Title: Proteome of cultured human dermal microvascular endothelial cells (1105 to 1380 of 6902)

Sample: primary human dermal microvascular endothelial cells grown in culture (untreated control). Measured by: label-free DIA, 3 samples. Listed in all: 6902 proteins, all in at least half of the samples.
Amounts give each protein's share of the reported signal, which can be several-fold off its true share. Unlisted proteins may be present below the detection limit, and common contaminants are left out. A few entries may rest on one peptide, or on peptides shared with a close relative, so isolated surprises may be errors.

1105. AIP	0.014%
1106. ITGA6	0.014%
1107. PLS1	0.014%
1108. ZW10	0.014%
1109. MTHFD1L	0.014%
1110. SEC11A	0.014%
1111. UFD1	0.014%
1112. BOP1	0.014%
1113. USP10	0.014%
1114. HIBCH	0.014%
1115. MPST	0.014%
1116. RFC4	0.014%
1117. DPM1	0.014%
1118. DYNC1LI1	0.014%
1119. DPY30	0.014%
1120. UNC45A	0.014%
1121. PPID	0.014%
1122. VBP1	0.014%
1123. HGS	0.014%
1124. GLMN	0.014%
1125. LBR	0.014%
1126. HIP1	0.014%
1127. SRSF6	0.014%
1128. TTLL12	0.014%
1129. SMTN	0.014%
1130. MYO1B	0.014%
1131. EPB41L2	0.014%
1132. MRPL45	0.014%
1133. PSMD13	0.014%
1134. PPP1R13L	0.014%
1135. CTNNA1	0.014%
1136. PLOD3	0.014%
1137. PIN1	0.014%
1138. MAPK9	0.014%
1139. RECQL	0.014%
1140. BAG2	0.014%
1141. SAP18	0.014%
1142. ENO3	0.014%
1143. CDK2	0.014%
1144. CPSF3	0.014%
1145. DAP3	0.014%
1146. UBAP2L	0.014%
1147. SNRPD1	0.014%
1148. FLII	0.014%
1149. IGF2BP2	0.014%
1150. ATOX1	0.014%
1151. ALYREF	0.014%
1152. EIF2AK2	0.014%
1153. FXR1	0.014%
1154. NANS	0.014%
1155. PHGDH	0.014%
1156. TM9SF4	0.014%
1157. DBNL	0.014%
1158. CRKL	0.014%
1159. GLUD1	0.014%
1160. ATP1B1	0.014%
1161. NUP50	0.014%
1162. NFKB2	0.014%
1163. ELOC	0.014%
1164. ACTL6A	0.014%
1165. MKI67	0.014%
1166. ERO1A	0.014%
1167. ENSA	0.014%
1168. CTBP1	0.014%
1169. ALDH18A1	0.013%
1170. TACC1	0.013%
1171. SLC2A1	0.013%
1172. HMGN4	0.013%
1173. ZPR1	0.013%
1174. GNAI3	0.013%
1175. STT3B	0.013%
1176. RPL5	0.013%
1177. TAF15	0.013%
1178. USP39	0.013%
1179. EBNA1BP2	0.013%
1180. EPHA2	0.013%
1181. SCAMP3	0.013%
1182. NAGK	0.013%
1183. DARS2	0.013%
1184. ECI1	0.013%
1185. MTREX	0.013%
1186. U2SURP	0.013%
1187. GUK1	0.013%
1188. RSU1	0.013%
1189. CLINT1	0.013%
1190. SYNGR2	0.013%
1191. GALNT2	0.013%
1192. ALDH1B1	0.013%
1193. NHERF1	0.013%
1194. ATP6V1B2	0.013%
1195. MAGED2	0.013%
1196. APP	0.013%
1197. POLR2F	0.013%
1198. TCOF1	0.013%
1199. CHD4	0.013%
1200. PLOD1	0.013%
1201. DKC1	0.013%
1202. FOXK1	0.013%
1203. RPS6KA3	0.013%
1204. SH3KBP1	0.013%
1205. ALDH1A3	0.013%
1206. MRPL19	0.013%
1207. CTSB	0.013%
1208. NDUFB10	0.013%
1209. CAPZA2	0.013%
1210. PSIP1	0.013%
1211. PITPNB	0.013%
1212. BLMH	0.013%
1213. SNX9	0.013%
1214. CTSZ	0.013%
1215. EIF4E	0.013%
1216. LUC7L2	0.013%
1217. ARHGEF1	0.013%
1218. PDHB	0.013%
1219. ACIN1	0.013%
1220. SLC25A1	0.013%
1221. BCL2L2	0.013%
1222. NME1	0.013%
1223. SMS	0.013%
1224. PKN2	0.013%
1225. GFUS	0.013%
1226. CPNE8	0.013%
1227. NDUFV2	0.013%
1228. AKR1A1	0.013%
1229. RPA1	0.013%
1230. MINPP1	0.013%
1231. UBA6	0.013%
1232. NDC80	0.013%
1233. CYP51A1	0.013%
1234. TMX2	0.013%
1235. ZC3H15	0.012%
1236. PSMB7	0.012%
1237. TBCD	0.012%
1238. PDHA1	0.012%
1239. SACM1L	0.012%
1240. PPP1R7	0.012%
1241. GCKR	0.012%
1242. SPCS2	0.012%
1243. YARS2	0.012%
1244. CPOX	0.012%
1245. TSPO	0.012%
1246. CPNE3	0.012%
1247. NCAPD2	0.012%
1248. RAB2A	0.012%
1249. MRPS34	0.012%
1250. SPAG9	0.012%
1251. GNPDA1	0.012%
1252. DECR1	0.012%
1253. GNL3	0.012%
1254. SRP68	0.012%
1255. NDUFS1	0.012%
1256. ETFA	0.012%
1257. TIMM44	0.012%
1258. SMC2	0.012%
1259. RRP12	0.012%
1260. ETHE1	0.012%
1261. DDX50	0.012%
1262. SMC1A	0.012%
1263. LNPEP	0.012%
1264. GFPT2	0.012%
1265. EIF3J	0.012%
1266. PSMF1	0.012%
1267. TCERG1	0.012%
1268. POLR1G	0.012%
1269. H1-3	0.012%
1270. ATL3	0.012%
1271. PPP2R5D	0.012%
1272. TMED9	0.012%
1273. SEC23B	0.012%
1274. STX7	0.012%
1275. TNKS1BP1	0.012%
1276. AGL	0.012%
1277. TPP2	0.012%
1278. MOV10	0.012%
1279. S100A13	0.012%
1280. PMPCA	0.012%
1281. VPS4A	0.012%
1282. SEC13	0.012%
1283. HMGN2	0.012%
1284. TRIP12	0.012%
1285. SLC7A5	0.012%
1286. MRPL37	0.012%
1287. PPP1R18	0.012%
1288. PSMB3	0.012%
1289. UBA3	0.012%
1290. RIC8A	0.012%
1291. GDI1	0.012%
1292. UQCRQ	0.012%
1293. ERAP1	0.012%
1294. ABHD12	0.012%
1295. FAF1	0.012%
1296. MCTS1	0.012%
1297. FHL2	0.012%
1298. NUP107	0.012%
1299. NCAPH	0.012%
1300. KLC1	0.012%
1301. UQCR11	0.012%
1302. ADSL	0.012%
1303. EBP	0.012%
1304. OGFR	0.012%
1305. CRIP1	0.012%
1306. DRG2	0.012%
1307. AMPD2	0.012%
1308. PELP1	0.012%
1309. PSMD14	0.012%
1310. MRPL11	0.012%
1311. HEXA	0.012%
1312. GNA11	0.012%
1313. ARHGAP29	0.012%
1314. CARS1	0.012%
1315. DDX46	0.012%
1316. EML4	0.012%
1317. CDC42	0.011%
1318. CYC1	0.011%
1319. DYNLL1	0.011%
1320. NDUFS3	0.011%
1321. IDH3B	0.011%
1322. PRPF40A	0.011%
1323. XPO7	0.011%
1324. MRPL17	0.011%
1325. FAM162A	0.011%
1326. NUCKS1	0.011%
1327. CD9	0.011%
1328. IMPA1	0.011%
1329. SCRIB	0.011%
1330. SRSF11	0.011%
1331. NDUFB2	0.011%
1332. CEPT1	0.011%
1333. TRA2A	0.011%
1334. SAE1	0.011%
1335. LRRC40	0.011%
1336. RASAL1	0.011%
1337. SARS1	0.011%
1338. TTC1	0.011%
1339. CSNK2B	0.011%
1340. DYNC1I2	0.011%
1341. MRE11	0.011%
1342. UBR5	0.011%
1343. EEF1A2	0.011%
1344. UBL5	0.011%
1345. MRPL38	0.011%
1346. UFC1	0.011%
1347. MGST3	0.011%
1348. PACSIN2	0.011%
1349. ARPP19	0.011%
1350. CENPM	0.011%
1351. SCRN1	0.011%
1352. CTSA	0.011%
1353. IKBIP	0.011%
1354. ABHD11	0.011%
1355. NUP43	0.011%
1356. CAB39	0.011%
1357. UPP1	0.011%
1358. NRDC	0.011%
1359. SCCPDH	0.011%
1360. PSMG1	0.011%
1361. PSMD8	0.011%
1362. TOMM70	0.011%
1363. EIF4G3	0.011%
1364. COPS3	0.011%
1365. NAA15	0.011%
1366. UBQLN4	0.011%
1367. NCAPG	0.011%
1368. MTPN	0.011%
1369. GPS1	0.011%
1370. RBM10	0.011%
1371. RAB1B	0.011%
1372. EPS8L2	0.011%
1373. PRRC2C	0.011%
1374. GRSF1	0.011%
1375. CBS	0.011%
1376. LSS	0.011%
1377. ABCF1	0.011%
1378. HSPA14	0.011%
1379. RANBP2	0.011%
1380. POLD1	0.011%